# Cytochrome c oxidase subunit 2 (COII), Aedes aegypti [P50692]

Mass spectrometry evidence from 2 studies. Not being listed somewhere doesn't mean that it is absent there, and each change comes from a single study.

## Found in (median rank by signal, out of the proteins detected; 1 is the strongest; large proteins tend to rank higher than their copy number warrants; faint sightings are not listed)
- midgut [no. 550 of 2900 (1 study)]
- embryo (Aedes aegypti with Wolbachia pipientis) [no. 460 of 1000 (1 study)]
- testis (Aedes aegypti with Wolbachia pipientis) [no. 740 of 2400 (1 study)]